== Homo sapiens Protein Wnt-2b (WNT2B) ==

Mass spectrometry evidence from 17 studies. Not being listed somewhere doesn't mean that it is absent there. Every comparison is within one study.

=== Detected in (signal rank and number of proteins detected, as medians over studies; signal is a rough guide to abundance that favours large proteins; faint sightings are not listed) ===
- lens capsule  no. 92 of 680 (2 studies, 90 to 94)
- iris  no. 580 of 2800 (1 study)
- retinal pigment epithelium  no. 1700 of 7100 (1 study)
- thoracic aorta  no. 2200 of 6800 (1 study)
- ovary  no. 1400 of 2300 (1 study)
- anterior lens capsule  no. 2300 of 5500 (1 study)
- urinary bladder  no. 2200 of 4600 (1 study)
- cerebral organoids  no. 3000 of 6900 (2 studies, 2400 to 3500)
- brain organoids (Homo sapiens with Oropouche virus)  no. 2700 of 5200 (1 study)
- esophagus  no. 2900 of 6000 (1 study)
- heart  no. 2600 of 4200 (1 study)
- right atrial appendage  no. 2600 of 3900 (1 study)
- embryoid bodies  no. 4200 of 7200 (1 study)
- iPSC-derived astrocytes (Homo sapiens with JC polyomavirus)  no. 5100 of 7600 (1 study)

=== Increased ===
- embryoid bodies vs iPSCs — embryoid bodies differentiated from human hi12 iPSCs vs human hi12 induced pluripotent stem cells — 6.9× (n=3)
- differentiation for 10 days vs undifferentiated, wild type — human SH-SY5Y neuroblastoma cells — quantified only in WT differentiated 10 (n=3)

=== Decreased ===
- 12 h after enzymatic dissociation vs undissociated monolayer — human induced pluripotent stem cell-derived retinal pigment epithelium monolayers — 2.2× (n=3)
- 48 h after enzymatic dissociation vs undissociated monolayer — human induced pluripotent stem cell-derived retinal pigment epithelium monolayers — 1.6× (n=3)